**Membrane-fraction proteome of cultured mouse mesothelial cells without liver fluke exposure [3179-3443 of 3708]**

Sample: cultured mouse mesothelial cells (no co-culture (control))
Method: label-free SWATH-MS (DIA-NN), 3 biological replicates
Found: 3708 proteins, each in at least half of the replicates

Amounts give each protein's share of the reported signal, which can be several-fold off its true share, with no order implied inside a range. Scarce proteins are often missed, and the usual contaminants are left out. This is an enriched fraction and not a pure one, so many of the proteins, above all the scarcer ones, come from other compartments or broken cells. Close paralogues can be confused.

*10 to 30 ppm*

| gene | accession | name |
| --- | --- | --- |
| Acox3 | Q9EPL9 | Peroxisomal acyl-coenzyme A oxidase 3 |
| Ahsa2 | Q8N9S3 | Activator of 90 kDa heat shock protein ATPase homolog 2 |
| Aifm2 | Q8BUE4 | Ferroptosis suppressor protein 1 |
| Akap9 | Q70FJ1 | A-kinase anchor protein 9 |
| Ampd2 | Q9DBT5 | AMP deaminase 2 |
| Anks1a | P59672 | Ankyrin repeat and SAM domain-containing protein 1A |
| Anp32e | P97822 | Acidic leucine-rich nuclear phosphoprotein 32 family member E |
| Ap3d1 | O54774 | AP-3 complex subunit delta-1 |
| Ap3s1 | Q9DCR2 | AP-3 complex subunit sigma-1 |
| Apeh | Q8R146 | Acylamino-acid-releasing enzyme |
| Arl10 | Q9QXJ4 | ADP-ribosylation factor-like protein 10 |
| Aspscr1 | Q8VBT9 | Tether containing UBX domain for GLUT4 |
| Atg5 | Q99J83 | Autophagy protein 5 |
| Atp5pd | Q9DCX2 | ATP synthase peripheral stalk subunit d, mitochondrial |
| Atp8a1 | P70704 | Phospholipid-transporting ATPase IA |
| B3gat3 | P58158 | Galactosylgalactosylxylosylprotein 3-beta-glucuronosyltransferase 3 |
| Babam1 | Q3UI43 | BRISC and BRCA1-A complex member 1 |
| Banf1 | O54962 | Barrier-to-autointegration factor |
| Bccip | Q9CWI3 | BRCA2 and CDKN1A-interacting protein |
| Btaf1 | E9QAE3 | B-TFIID TATA-box binding protein associated factor 1 |
| Cbfb | Q08024 | Core-binding factor subunit beta |
| Ccdc126 | Q8BIS8 | Coiled-coil domain-containing protein 126 |
| Ccdc25 | Q78PG9 | Coiled-coil domain-containing protein 25 |
| Ccnt1 | Q9QWV9 | Cyclin-T1 |
| Cdc26 | Q99JP4 | Anaphase-promoting complex subunit CDC26 |
| Cdk16/Cdk18/Cdk17 | Q04735 | Cyclin-dependent kinase 16 |
| Cetn2 | Q9R1K9 | Centrin-2 |
| Chmp2a | Q9DB34 | Charged multivesicular body protein 2a |
| Chmp2b | Q8BJF9 | Charged multivesicular body protein 2b |
| Cmas | Q99KK2 | N-acylneuraminate cytidylyltransferase |
| Cnbp | P53996 | CCHC-type zinc finger nucleic acid binding protein |
| Cnnm4 | Q69ZF7 | Metal transporter CNNM4 |
| Cnot9 | Q9JKY0 | CCR4-NOT transcription complex subunit 9 |
| Cog5 | Q8C0L8 | Conserved oligomeric Golgi complex subunit 5 |
| Col6a1 | Q04857 | Collagen alpha-1(VI) chain |
| Commd10 | Q8JZY2 | COMM domain-containing protein 10 |
| Cops3 | O88543 | COP9 signalosome complex subunit 3 |
| Cops7a | Q9CZ04 | COP9 signalosome complex subunit 7a |
| Ctdspl2 | Q8BG15 | CTD small phosphatase-like protein 2 |
| Ctps2 | P70303 | CTP synthase 2 |
| Cttnbp2nl | Q99LJ0 | CTTNBP2 N-terminal-like protein |
| Cul4a | Q3TCH7 | Cullin-4A |
| Cux1 | P70403 | Protein CASP |
| Cwf19l2 | Q8BG79 | CWF19-like protein 2 |
| Dbr1 | Q923B1 | Lariat debranching enzyme |
| Dcxr | Q91X52 | L-xylulose reductase |
| Ddx31 | Q6NZQ2 | ATP-dependent DNA helicase DDX31 |
| Dera | Q91YP3 | Deoxyribose-phosphate aldolase |
| Dhrs7b | Q99J47 | Dehydrogenase/reductase SDR family member 7B |
| Dido1 | Q8C9B9 | Death-inducer obliterator 1 |
| Dlg3 | P70175 | Disks large homolog 3 |
| Dpysl4 | O35098 | Dihydropyrimidinase-related protein 4 |
| DSCC1 | Q14AI0 | Sister chromatid cohesion protein DCC1 |
| Dse | Q8BLI4 | Dermatan-sulfate epimerase |
| Dus2 | Q9D7B1 | tRNA-dihydrouridine(20) synthase [NAD(P)+]-like |
| Efl1 | Q8C0D5 | Elongation factor-like GTPase 1 |
| Eif2ak3 | Q9Z2B5 | Eukaryotic translation initiation factor 2-alpha kinase 3 |
| Emsy | Q8BMB0 | BRCA2-interacting transcriptional repressor EMSY |
| Epn2 | Q8CHU3 | Epsin-2 |
| Exosc7 | Q9D0M0 | Exosome complex exonuclease RRP42 |
| Fmr1 | P35922 | Fragile X messenger ribonucleoprotein 1 |
| Frg1 | P97376 | Protein FRG1 |
| Fv4 | P10404 | MLV-related proviral Env polyprotein |
| Galc | P54818 | Galactocerebrosidase |
| Galns | Q571E4 | N-acetylgalactosamine-6-sulfatase |
| Gdap2 | Q9DBL2 | Ganglioside-induced differentiation-associated protein 2 |
| Gga3 | Q8BMI3 | ADP-ribosylation factor-binding protein GGA3 |
| Gipc1 | Q9Z0G0 | PDZ domain-containing protein GIPC1 |
| Gltp | Q9JL62 | Glycolipid transfer protein |
| Golga2 | Q921M4 | Golgin subfamily A member 2 |
| Golga3 | P55937 | Golgin subfamily A member 3 |
| Golph3 | Q9CRA5 | Golgi phosphoprotein 3 |
| Gorasp2 | Q99JX3 | Golgi reassembly-stacking protein 2 |
| Gpi | P06745 | Glucose-6-phosphate isomerase |
| Gramd1a | Q8VEF1 | Protein Aster-A |
| Grk2 | Q99MK8 | Beta-adrenergic receptor kinase 1 |
| Gsk3b | Q9WV60 | Glycogen synthase kinase-3 beta |
| Gstm2 | P15626 | Glutathione S-transferase Mu 2 |
| Gstm6 | O35660 | Glutathione S-transferase Mu 6 |
| Gtf2h2 | Q9JIB4 | General transcription factor IIH subunit 2 |
| Hat1 | Q8BY71 | Histone acetyltransferase type B catalytic subunit |
| Hbs1l | Q69ZS7 | HBS1-like protein |
| Hdgfl2 | Q3UMU9 | Hepatoma-derived growth factor-related protein 2 |
| Hectd1 | Q69ZR2 | E3 ubiquitin-protein ligase HECTD1 |
| Hint3 | Q9CPS6 | Adenosine 5'-monophosphoramidase HINT3 |
| Hmbs | P22907 | Porphobilinogen deaminase |
| Htra1 | Q9R118 | Serine protease HTRA1 |
| Ints3 | Q7TPD0 | Integrator complex subunit 3 |
| Ints6 | Q6PCM2 | Integrator complex subunit 6 |
| Isyna1 | Q9JHU9 | Inositol-3-phosphate synthase 1 |
| Itga7 | Q61738 | Integrin alpha-7 |
| Itpa | Q9D892 | Inosine triphosphate pyrophosphatase |
| Itsn2 | Q9Z0R6 | Intersectin-2 |
| Kdm1b | Q8CIG3 | Lysine-specific histone demethylase 1B |
| Kif11 | Q6P9P6 | Kinesin-like protein KIF11 |
| Kif13b | A0A286YCV9 | Kinesin family member 13B |
| Kyat1 | Q8BTY1 | Kynurenine--oxoglutarate transaminase 1 |
| Lbr | Q3U9G9 | Delta(14)-sterol reductase LBR |
| Lgalsl | Q8VED9 | Galectin-related protein |
| Lig3 | P97386 | DNA ligase 3 |
| Lrch3 | Q8BVU0 | DISP complex protein LRCH3 |
| Map1s | Q8C052 | Microtubule-associated protein 1S |
| Map2k2 | Q63932 | Dual specificity mitogen-activated protein kinase kinase 2 |
| Mcrip1 | Q3UGS4 | Mapk-regulated corepressor-interacting protein 1 |
| Mettl9 | Q9EPL4 | Protein-L-histidine N-pros-methyltransferase |
| Mrps14 | Q9CR88 | Small ribosomal subunit protein uS14m |
| Msh6 | P54276 | DNA mismatch repair protein Msh6 |
| Mtdh | Q80WJ7 | Protein LYRIC |
| Ncdn | Q9Z0E0 | Neurochondrin |
| Nck2 | O55033 | Cytoplasmic protein NCK2 |
| Nckap1 | P28660 | Nck-associated protein 1 |
| Nde1 | Q9CZA6 | Nuclear distribution protein nudE homolog 1 |
| Ndufaf2 | Q59J78 | NADH dehydrogenase [ubiquinone] 1 alpha subcomplex assembly factor 2 |
| Ndufb9 | Q9CQJ8 | NADH dehydrogenase [ubiquinone] 1 beta subcomplex subunit 9 |
| Ngrn | Q99KS2 | Neugrin |
| Nhsl3 | A2A7S8 | NHS-like protein 3 |
| Noc4l | Q8BHY2 | Nucleolar complex protein 4 homolog |
| Notch2 | O35516 | Neurogenic locus notch homolog protein 2 |
| Nucks1 | Q80XU3 | Nuclear ubiquitous casein and cyclin-dependent kinase substrate 1 |
| Nudt2 | P56380 | Bis(5'-nucleosyl)-tetraphosphatase [asymmetrical] |
| Nudt5 | Q9JKX6 | ADP-sugar pyrophosphatase |
| Pak3/Pak2 | Q61036 | Serine/threonine-protein kinase PAK 3 |
| Palld | Q9ET54 | Palladin |
| Papola | Q61183 | Poly(A) polymerase alpha |
| Pcf11 | G3X9Z4 | Pre-mRNA cleavage complex 2 protein Pcf11 |
| Pdcd5 | P56812 | Programmed cell death protein 5 |
| Pdcl | Q9DBX2 | Phosducin-like protein |
| Pde6d | O55057 | Retinal rod rhodopsin-sensitive cGMP 3',5'-cyclic phosphodiesterase subunit delta |
| Pdxk | Q8K183 | Pyridoxal kinase |
| Pef1 | Q8BFY6 | Peflin |
| Pepd | Q11136 | Xaa-Pro dipeptidase |
| Phkb | Q7TSH2 | Phosphorylase b kinase regulatory subunit beta |
| Pip4k2b | Q80XI4 | Phosphatidylinositol 5-phosphate 4-kinase type-2 beta |
| Pir | Q9D711 | Pirin |
| Pitpnb | P53811 | Phosphatidylinositol transfer protein beta isoform |
| Pkmyt1 | Q9ESG9 | Membrane-associated tyrosine- and threonine-specific cdc2-inhibitory kinase |
| Pkn1 | P70268 | Serine/threonine-protein kinase N1 |
| Pla2g15 | Q8VEB4 | Lysosomal phospholipase A and acyltransferase |
| Plxna1 | P70206 | Plexin-A1 |
| Pola1 | P33609 | DNA polymerase alpha catalytic subunit |
| Pomgnt1 | Q91X88 | Protein O-linked-mannose beta-1,2-N-acetylglucosaminyltransferase 1 |
| Pop1 | Q8K205 | Processing of 1, ribonuclease P/MRP family, (S. cerevisiae) |
| Ppp1r7 | Q3UM45 | Protein phosphatase 1 regulatory subunit 7 |
| Ppp1r8 | Q8R3G1 | Nuclear inhibitor of protein phosphatase 1 |
| Ppp4c | P97470 | Serine/threonine-protein phosphatase 4 catalytic subunit |
| Pptc7 | Q6NVE9 | Protein phosphatase PTC7 homolog |
| Prpsap2 | Q8R574 | Phosphoribosyl pyrophosphate synthase-associated protein 2 |
| Ptk2 | P34152 | Focal adhesion kinase 1 |
| Ptpmt1 | Q66GT5 | Phosphatidylglycerophosphatase and protein-tyrosine phosphatase 1 |
| Pus7 | Q91VU7 | Pseudouridylate synthase 7 homolog |
| Qtrt1 | Q9JMA2 | Queuine tRNA-ribosyltransferase catalytic subunit 1 |
| Rai14 | Q9EP71 | Ankycorbin |
| Ranbp9 | P69566 | Ran-binding protein 9 |
| Rap1gds1 | E9Q912 | Rap1 GTPase-GDP dissociation stimulator 1 |
| Rdh12 | Q8BYK4 | Retinol dehydrogenase 12 |
| Retreg3 | Q9CQV4 | Reticulophagy regulator 3 |
| Rfc1 | P35601 | Replication factor C subunit 1 |
| Rmc1 | Q8VC42 | Regulator of MON1-CCZ1 complex |
| Rmdn3 | Q3UJU9 | Regulator of microtubule dynamics protein 3 |
| Rnaseh2a | Q9CWY8 | Ribonuclease H2 subunit A |
| Rpl22l1 | Q9D7S7 | Ribosomal protein eL22-like 1 |
| Rps6ka1/Rps6ka3 | P18653 | Ribosomal protein S6 kinase alpha-1 |
| Sae1 | Q9R1T2 | SUMO-activating enzyme subunit 1 |
| Sap30bp | Q02614 | SAP30-binding protein |
| Sars2 | Q9JJL8 | Serine--tRNA ligase, mitochondrial |
| Scyl1 | Q9EQC5 | N-terminal kinase-like protein |
| Sdf2 | Q9DCT5 | Stromal cell-derived factor 2 |
| Sec24b | Q80ZX0 | SEC24 homolog B, COPII coat complex component |
| Sec61a2 | Q9JLR1 | Protein transport protein Sec61 subunit alpha isoform 2 |
| Sema3c | Q62181 | Semaphorin-3C |
| Senp7 | Q8BUH8 | Sentrin-specific protease 7 |
| Sfmbt2 | Q5DTW2 | Scm-like with four MBT domains protein 2 |
| Sidt2 | Q8CIF6 | SID1 transmembrane family member 2 |
| Skic2 | Q6NZR5 | Superkiller complex protein 2 |
| Slc25a32 | Q8BMG8 | Solute carrier family 25 member 32 |
| Slc30a6 | Q8BJM5 | Zinc transporter 6 |
| Slc35e1 | Q8CD26 | Solute carrier family 35 member E1 |
| Slc41a1 | Q8BJA2 | Solute carrier family 41 member 1 |
| Snap29 | Q9ERB0 | Synaptosomal-associated protein 29 |
| Spg7 | Q3ULF4 | Mitochondrial inner membrane m-AAA protease component paraplegin |
| Spop | Q6ZWS8 | Speckle-type POZ protein |
| Srgap2 | Q91Z67 | SLIT-ROBO Rho GTPase-activating protein 2 |
| Srp19 | Q9D7A6 | Signal recognition particle 19 kDa protein |
| Ssna1 | Q9JJ94 | Microtubule nucleation factor SSNA1 |
| Stam2 | O88811 | Signal transducing adapter molecule 2 |
| Sun2 | Q8BJS4 | SUN domain-containing protein 2 |
| Swap70 | Q6A028 | Switch-associated protein 70 |
| Taok1 | Q5F2E8 | Serine/threonine-protein kinase TAO1 |
| Tbc1d5 | Q80XQ2 | TBC1 domain family member 5 |
| Tead1 | P30051 | Transcriptional enhancer factor TEF-1 |
| Tmem168 | Q91VX9 | Transmembrane protein 168 |
| Toe1 | Q9D2E2 | Target of EGR1 protein 1 |
| Tp53bp2 | Q8CG79 | Apoptosis-stimulating of p53 protein 2 |
| transcript=maker-scaffold10x_1087_pilon-snap-gene-0.71-mRNA-1 | maker-scaffold10x_1087_pilon-snap-gene-0 |  |
| transcript=maker-scaffold10x_1476_pilon-snap-gene-0.42-mRNA-1 | maker-scaffold10x_1476_pilon-snap-gene-0 |  |
| transcript=maker-scaffold10x_311_pilon-augustus-gene-0.72-mRNA-1 | maker-scaffold10x_311_pilon-augustus-gen |  |
| transcript=maker-scaffold10x_504_pilon-snap-gene-0.7-mRNA-1 | maker-scaffold10x_504_pilon-snap-gene-0. |  |
| transcript=maker-scaffold10x_534_pilon-snap-gene-0.45-mRNA-1 | maker-scaffold10x_534_pilon-snap-gene-0. |  |
| Trmt2b | Q8BQJ6 | tRNA (uracil-5-)-methyltransferase homolog B |
| Trmt6 | Q8CE96 | tRNA (adenine(58)-N(1))-methyltransferase non-catalytic subunit TRM6 |
| Ttc19 | Q8CC21 | Tetratricopeptide repeat protein 19, mitochondrial |
| Ttn | A2ASS6 | Titin |
| Ttyh3 | Q6P5F7 | Protein tweety homolog 3 |
| Txnip | Q8BG60 | Thioredoxin-interacting protein |
| Ube2j2 | Q6P073 | Ubiquitin-conjugating enzyme E2 J2 |
| Ube2s | Q921J4 | Ubiquitin-conjugating enzyme E2 S |
| Ube3b | Q9ES34 | Ubiquitin-protein ligase E3B |
| Ubl7 | Q91W67 | Ubiquitin-like protein 7 |
| Ubr4 | A2AN08 | E3 ubiquitin-protein ligase UBR4 |
| Uck2 | Q99PM9 | Uridine-cytidine kinase 2 |
| Uqcc5 | Q8C1Q6 | Ubiquinol-cytochrome c reductase complex assembly factor 5 |
| Uxs1 | Q91XL3 | UDP-glucuronic acid decarboxylase 1 |
| Vps35l | Q8BWQ6 | VPS35 endosomal protein-sorting factor-like |
| Wbp4 | Q61048 | WW domain-binding protein 4 |
| Wdr6 | Q99ME2 | tRNA (34-2'-O)-methyltransferase regulator WDR6 |
| Wdr91 | Q7TMQ7 | WD repeat-containing protein 91 |
| Wipf1 | Q8K1I7 | WAS/WASL-interacting protein family member 1 |
| Ythdf2 | Q91YT7 | YTH domain-containing family protein 2 |
| Zcchc8 | Q9CYA6 | Zinc finger CCHC domain-containing protein 8 |
| Zdhhc21 | Q9D270 | Palmitoyltransferase ZDHHC21 |
| Znf219 | Q6IQX8 | Zinc finger protein 219 |
| Zyx | Q62523 | Zyxin |

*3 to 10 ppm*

| gene | accession | protein name |
| --- | --- | --- |
| Adss2 | P46664 | Adenylosuccinate synthetase isozyme 2 |
| Anapc2 | Q8BZQ7 | Anaphase-promoting complex subunit 2 |
| Arb2a | Q3TNH5 | Cotranscriptional regulator ARB2A |
| Arl6ip4 | Q9JM93 | ADP-ribosylation factor-like protein 6-interacting protein 4 |
| C2cd5 | Q7TPS5 | C2 domain-containing protein 5 |
| Ccdc22 | Q9JIG7 | Coiled-coil domain-containing protein 22 |
| Commd7 | Q8BG94 | COMM domain-containing protein 7 |
| Coq8b | Q566J8 | Atypical kinase COQ8B, mitochondrial |
| Cyp2u1 | Q9CX98 | Cytochrome P450 2U1 |
| Dcp1a | Q91YD3 | mRNA-decapping enzyme 1A |
| Eif1/Eif1b | P48024 | Eukaryotic translation initiation factor 1 |
| Exoc5 | Q3TPX4 | Exocyst complex component 5 |
| Galnt1 | O08912 | Polypeptide N-acetylgalactosaminyltransferase 1 |
| Kirrel1 | Q80W68 | Kin of IRRE-like protein 1 |
| Lpcat1 | Q3TFD2 | Lysophosphatidylcholine acyltransferase 1 |
| Mboat7 | Q8CHK3 | Membrane-bound acylglycerophosphatidylinositol O-acyltransferase MBOAT7 |
| Me1 | P06801 | NADP-dependent malic enzyme |
| Mettl13 | Q91YR5 | eEF1A lysine and N-terminal methyltransferase |
| Mgat5 | Q8R4G6 | Alpha-1,6-mannosylglycoprotein 6-beta-N-acetylglucosaminyltransferase A |
| Morf4l2 | Q9R0Q4 | Mortality factor 4-like protein 2 |
| Ncaph | Q8C156 | Condensin complex subunit 2 |
| Nt5c2 | Q3V1L4 | Cytosolic purine 5'-nucleotidase |
| Nudt4 | Q8R2U6 | Diphosphoinositol polyphosphate phosphohydrolase 2 |
| Nus1 | Q99LJ8 | Dehydrodolichyl diphosphate synthase complex subunit Nus1 |
| Plxna4 | Q80UG2 | Plexin-A4 |
| Pold2 | O35654 | DNA polymerase delta subunit 2 |
| Ppip5k2 | Q6ZQB6 | Inositol hexakisphosphate and diphosphoinositol-pentakisphosphate kinase 2 |
| Qrich1 | Q3UA37 | Transcriptional regulator QRICH1 |
| Rsf1 | E9PWW9 | Remodeling and spacing factor 1 |
| Selenos | Q9BCZ4 | Selenoprotein S |
| Septin6 | Q9R1T4 | Septin-6 |
| Sh3pxd2b | A2AAY5 | SH3 and PX domain-containing protein 2B |
| Slc6a15 | Q8BG16 | Sodium-dependent neutral amino acid transporter B(0)AT2 |
| Sorbs1 | Q62417 | Sorbin and SH3 domain-containing protein 1 |
| Spns1 | Q8R0G7 | Protein spinster homolog 1 |
| Srebf2 | Q3U1N2 | Sterol regulatory element-binding protein 2 |
| Stk4 | Q9JI11 | Serine/threonine-protein kinase 4 |
| Tmem222 | Q8BVA2 | Transmembrane protein 222 |
| Ubl5 | Q9EPV8 | Ubiquitin-like protein 5 |
| Ubxn8 | Q9QZ49 | UBX domain-containing protein 8 |
| Unc119b | Q8C4B4 | Protein unc-119 homolog B |
| Upf2 | A2AT37 | Regulator of nonsense transcripts 2 |
| Washc5 | Q8C2E7 | WASH complex subunit 5 |